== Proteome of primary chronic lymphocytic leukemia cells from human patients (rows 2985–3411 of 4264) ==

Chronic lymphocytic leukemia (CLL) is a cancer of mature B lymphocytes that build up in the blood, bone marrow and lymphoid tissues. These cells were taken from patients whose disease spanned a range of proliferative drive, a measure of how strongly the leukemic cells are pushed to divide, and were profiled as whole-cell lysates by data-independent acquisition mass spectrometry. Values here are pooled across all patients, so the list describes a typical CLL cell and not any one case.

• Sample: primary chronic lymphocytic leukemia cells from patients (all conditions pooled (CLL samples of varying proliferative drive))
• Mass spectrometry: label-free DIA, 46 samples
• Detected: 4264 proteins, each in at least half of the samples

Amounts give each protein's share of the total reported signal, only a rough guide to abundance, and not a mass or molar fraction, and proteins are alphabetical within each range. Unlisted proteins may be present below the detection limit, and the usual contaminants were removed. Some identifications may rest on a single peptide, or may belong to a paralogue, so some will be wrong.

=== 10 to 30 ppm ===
• AARS2 [Q5JTZ9]
• ABCF3 [Q9NUQ8]
• ABHD16A [O95870]
• ACP5 [P13686]
• ACTN1 [P12814]
• ACY1 [Q03154]
• ADAM10 [O14672]
• AFTPH [Q6ULP2]
• AGPS [O00116]
• AHCTF1 [Q8WYP5]
• AIF1 [P55008]
• AKAP8L [Q9ULX6]
• ALDH1B1 [P30837]
• ALKBH5 [Q6P6C2]
• APOC3 [P02656]
• APOL3 [O95236]
• ARFGAP1 [Q8N6T3]
• ARL3 [P36405]
• ARMCX3 [Q9UH62]
• ATE1 [O95260]
• ATG4B [Q9Y4P1]
• ATRX [P46100]
• AUH [Q13825]
• AZU1 [P20160]
• BAG5 [Q9UL15]
• BCL11A [Q9H165]
• BLNK [Q8WV28]
• BLOC1S2 [Q6QNY1]
• BLOC1S5 [Q8TDH9]
• BMS1 [Q14692]
• BORCS7 [Q96B45]
• BRD2 [P25440]
• BRD3 [Q15059]
• BYSL [Q13895]
• C1orf174 [Q8IYL3]
• C2CD5 [Q86YS7]
• CALU [O43852]
• CAMP [P49913]
• CAPN7 [Q9Y6W3]
• CARMIL1 [Q5VZK9]
• CBL [P22681]
• CCDC12 [Q8WUD4]
• CCDC127 [Q96BQ5]
• CCDC22 [O60826]
• CCDC88B [A6NC98]
• CCNL2 [Q96S94]
• CCZ1B/CCZ1 [P86790]
• CD200 [P41217]
• CD22 [P20273]
• CD59 [P13987]
• CD6 [P30203]
• CD9 [P21926]
• CERS2 [Q96G23]
• CETN2 [P41208]
• CHCHD4 [Q8N4Q1]
• CHKB [Q9Y259]
• CHMP6 [Q96FZ7]
• CHRAC1 [Q9NRG0]
• CIAO2B [Q9Y3D0]
• CNIH4 [Q9P003]
• CNOT7 [Q9UIV1]
• COMT [P21964]
• COMTD1 [Q86VU5]
• COQ5 [Q5HYK3]
• COQ9 [O75208]
• COX20 [Q5RI15]
• CR2 [P20023]
• CRAT [P43155]
• CRIPT [Q9P021]
• CRTC2 [Q53ET0]
• CRTC3 [Q6UUV7]
• CRYL1 [Q9Y2S2]
• CRYM [Q14894]
• CSDE1 [O75534]
• CTDSPL2 [Q05D32]
• CUSTOS [Q96C57]
• CYB5A [P00167]
• CYBB [P04839]
• DCAF13 [Q9NV06]
• DCTN4 [Q9UJW0]
• DDX50 [Q9BQ39]
• DDX56 [Q9NY93]
• DDX60 [Q8IY21]
• DHCR7 [Q9UBM7]
• DHTKD1 [Q96HY7]
• DHX16 [O60231]
• DHX38 [Q92620]
• DHX8 [Q14562]
• DNAJC10 [Q8IXB1]
• DNTTIP2 [Q5QJE6]
• DSN1 [Q9H410]
• DTNBP1 [Q96EV8]
• DYNLT3 [P51808]
• ECPAS [Q5VYK3]
• EDC3 [Q96F86]
• EED [O75530]
• EIF2AK2 [P19525]
• EIF2B2 [P49770]
• EIF2B3 [Q9NR50]
• EIF2B4 [Q9UI10]
• EIF2B5 [Q13144]
• EIF2D [P41214]
• ELF2 [Q15723]
• ELP3 [Q9H9T3]
• EMC2 [Q15006]
• EMC3 [Q9P0I2]
• ENGASE [Q8NFI3]
• EP400 [Q96L91]
• EPN1 [Q9Y6I3]
• EXOC3 [O60645]
• EXOC4 [Q96A65]
• EXOC5 [O00471]
• EXOC7 [Q9UPT5]
• EXOG [Q9Y2C4]
• EXOSC3 [Q9NQT5]
• F13A1 [P00488]
• FAF2 [Q96CS3]
• FAM136A [Q96C01]
• FAM76B [Q5HYJ3]
• FAM98A [Q8NCA5]
• FBXO7 [Q9Y3I1]
• FCHSD1 [Q86WN1]
• FCRL1 [Q96LA6]
• FDX2 [Q6P4F2]
• FKBP15 [Q5T1M5]
• FLAD1 [Q8NFF5]
• FOXK1 [P85037]
• FOXO1 [Q12778]
• FXR1 [P51114]
• GATC [O43716]
• GDAP1 [Q8TB36]
• GID8 [Q9NWU2]
• GIGYF2 [Q6Y7W6]
• GK [P32189]
• GLE1 [Q53GS7]
• GOSR2 [O14653]
• GPKOW [Q92917]
• GPM6A [P51674]
• GRAP [Q13588]
• GRK6 [P43250]
• GSDME [O60443]
• GSTM2 [P28161]
• GTF2F1 [P35269]
• GTF2F2 [P13984]
• GUK1 [Q16774]
• H2AC4/H2AC25 [P04908]
• H6PD [O95479]
• HACD3 [Q9P035]
• HCCS [P53701]
• HDAC3 [O15379]
• HDAC6 [Q9UBN7]
• HDDC3 [Q8N4P3]
• HDLBP [Q00341]
• HECTD3 [Q5T447]
• HEXA [P06865]
• HIP1R [O75146]
• HIRA [P54198]
• HLA-DMA [P28067]
• HLA-E [P13747]
• HMBS [P08397]
• HS1BP3 [Q53T59]
• HSDL1 [Q3SXM5]
• HSF1 [Q00613]
• HSPA14 [Q0VDF9]
• IGF2R [P11717]
• IGHG2 [P01859]
• ILVBL [A1L0T0]
• IMP3 [Q9NV31]
• INO80E [Q8NBZ0]
• INPP5B [P32019]
• INTS3 [Q68E01]
• INTS4 [Q96HW7]
• IQGAP2 [Q13576]
• IRF2 [P14316]
• ITGA2B [P08514]
• ITGAL [P20701]
• ITPK1 [Q13572]
• ITPR2 [Q14571]
• JAK1 [P23458]
• KAT8 [Q9H7Z6]
• KDM3B [Q7LBC6]
• KIAA1143 [Q96AT1]
• LACTB2 [Q53H82]
• LAIR1/LAIR2 [Q6GTX8]
• LCLAT1 [Q6UWP7]
• LCMT1 [Q9UIC8]
• LDAH [Q9H6V9]
• LEF1 [Q9UJU2]
• LIG4 [P49917]
• LPCAT1 [Q8NF37]
• LRCH1 [Q9Y2L9]
• LSM14B [Q9BX40]
• LZTFL1 [Q9NQ48]
• MAD1L1 [Q9Y6D9]
• MAGED2 [Q9UNF1]
• MAK16 [Q9BXY0]
• MAN2B1 [O00754]
• MAP2K4 [P45985]
• MAP2K6 [P52564]
• MCMBP [Q9BTE3]
• MEAF6 [Q9HAF1]
• MED16 [Q9Y2X0]
• MEPCE [Q7L2J0]
• MFF [Q9GZY8]
• MIA3 [Q5JRA6]
• MIDEAS [Q6PJG2]
• MIS12 [Q9H081]
• MMAA [Q8IVH4]
• MMTAG2 [Q9BU76]
• MOCS3 [O95396]
• MPST [P25325]
• MRI1 [Q9BV20]
• MRNIP [Q6NTE8]
• MRPL14 [Q6P1L8]
• MRPL2 [Q5T653]
• MRPL20 [Q9BYC9]
• MRPL44 [Q9H9J2]
• MRPL57 [Q9BQC6]
• MRPS18B [Q9Y676]
• MRPS27 [Q92552]
• MRPS31 [Q92665]
• MRPS7 [Q9Y2R9]
• MSH6 [P52701]
• MSL1 [Q68DK7]
• MT-ND3 [P03897]
• MTMR1 [Q13613]
• MTOR [P42345]
• MYCBP2 [O75592]
• MYEF2 [Q9P2K5]
• MYO1C [O00159]
• MZT1 [Q08AG7]
• NARS2 [Q96I59]
• NAXD [Q8IW45]
• NEMP1 [O14524]
• NFKBIB [Q15653]
• NFKBIE [O00221]
• NFU1 [Q9UMS0]
• NIBAN1 [Q9BZQ8]
• NMRAL1 [Q9HBL8]
• NOL6 [Q9H6R4]
• NPEPL1 [Q8NDH3]
• NR2C2 [P49116]
• NRDC [O43847]
• NT5E [P21589]
• NTMT1 [Q9BV86]
• NUB1 [Q9Y5A7]
• NUDT1 [P36639]
• NUP188 [Q5SRE5]
• OCIAD2 [Q56VL3]
• ORMDL2/ORMDL1 [Q53FV1]
• OTUD6B [Q8N6M0]
• OTULIN [Q96BN8]
• OXSM [Q9NWU1]
• PANK2/PANK3 [Q9BZ23]
• PANK4 [Q9NVE7]
• PARP10 [Q53GL7]
• PBRM1 [Q86U86]
• PCYT2 [Q99447]
• PDK1 [Q15118]
• PEX14 [O75381]
• PEX3 [P56589]
• PFKFB2 [O60825]
• PGM2L1 [Q6PCE3]
• PHAX [Q9H814]
• PHF2/PHF8 [O75151]
• PHIP [Q8WWQ0]
• PHPT1 [Q9NRX4]
• PHRF1 [Q9P1Y6]
• PI4K2A [Q9BTU6]
• PIAS1/PIAS2 [O75925]
• PICALM [Q13492]
• PIN1 [Q13526]
• PIP4P1 [Q86T03]
• PNO1 [Q9NRX1]
• POLDIP2 [Q9Y2S7]
• POLR1C [O15160]
• POLR2I [P36954]
• POLR2J [P52435]
• POLR2M [Q6EEV4]
• POP1 [Q99575]
• PPP1R11 [O60927]
• PPP1R21 [Q6ZMI0]
• PPP2R5D [Q14738]
• PPP4C [P60510]
• PRAG1 [Q86YV5]
• PRDM2 [Q13029]
• PRRC1 [Q96M27]
• PRRC2C [Q9Y520]
• PSMG1 [O95456]
• PTGR2 [Q8N8N7]
• PTP4A2 [Q12974]
• PUDP [Q08623]
• PUM2 [Q8TB72]
• PYCR2 [Q96C36]
• QRICH1 [Q2TAL8]
• QRSL1 [Q9H0R6]
• RAB27A [P51159]
• RAB43 [Q86YS6]
• RAB5A [P20339]
• RAB9A [P51151]
• RABGAP1 [Q9Y3P9]
• RABGGTA [Q92696]
• RANBP9 [Q96S59]
• RAPGEF1 [Q13905]
• RBM34 [P42696]
• RBM38 [Q9H0Z9]
• RBM5 [P52756]
• RBPJ [Q06330]
• RCC1L [Q96I51]
• RDH13 [Q8NBN7]
• RENBP [P51606]
• RETREG2 [Q8NC44]
• RIPK1 [Q13546]
• RNASEH2B [Q5TBB1]
• RNASEH2C [Q8TDP1]
• RNF31 [Q96EP0]
• RNGTT [O60942]
• RPS6KA1 [Q15418]
• RPS6KA4 [O75676]
• RRP15 [Q9Y3B9]
• RSBN1 [Q5VWQ0]
• SBNO1 [A3KN83]
• SCAF1 [Q9H7N4]
• SCAF8 [Q9UPN6]
• SCRN2 [Q96FV2]
• SEC24D [O94855]
• SEC63 [Q9UGP8]
• SETD1A [O15047]
• SFXN2 [Q96NB2]
• SHMT1 [P34896]
• SHOC2 [Q9UQ13]
• SHPK [Q9UHJ6]
• SIGLEC10 [Q96LC7]
• SIRT2 [Q8IXJ6]
• SKIC2 [Q15477]
• SLC25A46 [Q96AG3]
• SLC30A7 [Q8NEW0]
• SLC3A2 [P08195]
• SLC4A1AP [Q9BWU0]
• SLU7 [O95391]
• SMS [P52788]
• SMYD5 [Q6GMV2]
• SNIP1 [Q8TAD8]
• SNRNP27 [Q8WVK2]
• SNX8 [Q9Y5X2]
• SPG21 [Q9NZD8]
• SPOUT1 [Q5T280]
• ST14 [Q9Y5Y6]
• STAMBP [O95630]
• STUB1 [Q9UNE7]
• STXBP3 [O00186]
• SUGP1 [Q8IWZ8]
• SZRD1 [Q7Z422]
• TACO1 [Q9BSH4]
• TAF6 [P49848]
• TASOR [Q9UK61]
• TBC1D1 [Q86TI0]
• TBC1D13 [Q9NVG8]
• TBL2 [Q9Y4P3]
• TDP1 [Q9NUW8]
• TFCP2 [Q12800]
• TFEB [P19484]
• TFIP11 [Q9UBB9]
• THBS1 [P07996]
• THNSL1 [Q8IYQ7]
• THTPA [Q9BU02]
• TIA1 [P31483]
• TIGAR [Q9NQ88]
• TMEM11 [P17152]
• TMEM154 [Q6P9G4]
• TMEM192 [Q8IY95]
• TMEM214 [Q6NUQ4]
• TNFRSF13C [Q96RJ3]
• TNPO2 [O14787]
• TOE1 [Q96GM8]
• TRAPPC1 [Q9Y5R8]
• TRAPPC6B [Q86SZ2]
• TRIM26 [Q12899]
• TRIM38 [O00635]
• TRMT1L [Q7Z2T5]
• TRMT61A [Q96FX7]
• TSPAN31 [Q12999]
• TST [Q16762]
• TTC9 [Q92623]
• TUBB6 [Q9BUF5]
• TUBG1 [P23258]
• UBE2J1 [Q9Y385]
• UBE4A [Q14139]
• UBQLN4 [Q9NRR5]
• UQCC1 [Q9NVA1]
• UQCC2 [Q9BRT2]
• USE1 [Q9NZ43]
• USF2 [Q15853]
• USP4 [Q13107]
• USP47 [Q96K76]
• UTP14A [Q9BVJ6]
• UTP23 [Q9BRU9]
• UVRAG [Q9P2Y5]
• UXT [Q9UBK9]
• VCPIP1 [Q96JH7]
• VEZF1 [Q14119]
• VIRMA [Q69YN4]
• VPS11 [Q9H270]
• VPS26B [Q4G0F5]
• VPS28 [Q9UK41]
• VPS35L [Q7Z3J2]
• VPS51 [Q9UID3]
• VWA5A [O00534]
• VWA8 [A3KMH1]
• WASHC3 [Q9Y3C0]
• WDR4 [P57081]
• WDR89 [Q96FK6]
• XPA [P23025]
• Y-FGCZCont00118
• Y-FGCZCont00124
• Y-FGCZCont00168
• YEATS4 [O95619]
• YTHDF2 [Q9Y5A9]
• ZC3H15 [Q8WU90]
• ZFX [P17010]
• ZMYND11 [Q15326]
• ZMYND8 [Q9ULU4]
• ZNF346 [Q9UL40]
• ZNF384 [Q8TF68]
• ZNRF2 [Q8NHG8]
• ZW10 [O43264]
• ZZEF1 [O43149]